Title: Heterogeneous nuclear ribonucleoprotein U-like protein 1 (HNRL1), Salmo salar [C0HA39]

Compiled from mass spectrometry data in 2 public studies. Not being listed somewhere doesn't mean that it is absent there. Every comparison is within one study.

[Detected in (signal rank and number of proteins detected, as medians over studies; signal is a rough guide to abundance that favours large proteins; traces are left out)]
- cerebellum — rank 1000 of 9300 (1 study)
- pituitary gland — rank 1500 of 9400 (1 study)
- skin mucus — rank 570 of 860 (1 study)
- optic tectum — rank 2500 of 9400 (1 study)
- telencephalon — rank 2500 of 9700 (1 study)
- medulla oblongata — rank 4300 of 9100 (1 study)